# Haloferax volcanii HVO_1265 Lrp/AsnC family transcription regulator

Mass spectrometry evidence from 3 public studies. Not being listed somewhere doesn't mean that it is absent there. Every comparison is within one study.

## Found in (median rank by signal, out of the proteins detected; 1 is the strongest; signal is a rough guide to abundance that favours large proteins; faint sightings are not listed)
cultured cells; #550 of 2100 (2 studies, 350 to 740)

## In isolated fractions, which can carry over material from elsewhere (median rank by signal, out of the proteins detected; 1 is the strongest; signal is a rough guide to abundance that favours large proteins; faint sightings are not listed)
cultured cells, soluble fraction; #230 of 2200 (1 study)
cultured cells, membranes; #440 of 2200 (1 study)